## Uncharacterized protein PA3808 (PA3808), Pseudomonas aeruginosa

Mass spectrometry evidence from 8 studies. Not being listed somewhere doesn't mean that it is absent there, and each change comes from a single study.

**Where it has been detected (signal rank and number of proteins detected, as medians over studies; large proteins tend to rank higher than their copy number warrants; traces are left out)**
* cultured cells	#1300 of 2800 (7 studies, 570 to 1700)
* cultured cells (Pseudomonas aeruginosa with Pseudomonas phage phiKZ)	#1400 of 3300 (1 study)

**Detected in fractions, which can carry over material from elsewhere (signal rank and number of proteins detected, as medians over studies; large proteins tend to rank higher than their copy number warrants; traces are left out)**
* cultured cells, soluble fraction	#410 of 2200 (1 study)

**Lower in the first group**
* Pseudomonas aeruginosa clinical isolate LESB58 grown in cation-adjusted Mueller-Hinton broth; carbenicillin (4 h) vs untreated 4 h control: 1.6-fold (n=4)
* Pseudomonas aeruginosa clinical isolate LESB58 grown in cation-adjusted Mueller-Hinton broth; piperacillin (4 h) vs untreated 4 h control: 1.5-fold (n=4)
* Pseudomonas aeruginosa cultured in LB medium to early stationary phase; oxaborole-resistant mutant 5 vs wild type: 1.5-fold (n=4)
* Pseudomonas aeruginosa cultured in LB medium to early stationary phase; oxaborole-resistant mutant 7 vs wild type: 1.6-fold (n=4)
* Pseudomonas aeruginosa cultured in LB medium to early stationary phase; oxaborole-resistant mutant 10 vs wild type: 1.7-fold (n=4)
* Pseudomonas aeruginosa cultured in LB medium to early stationary phase; oxaborole-resistant mutant 11 vs wild type: 1.7-fold (n=4)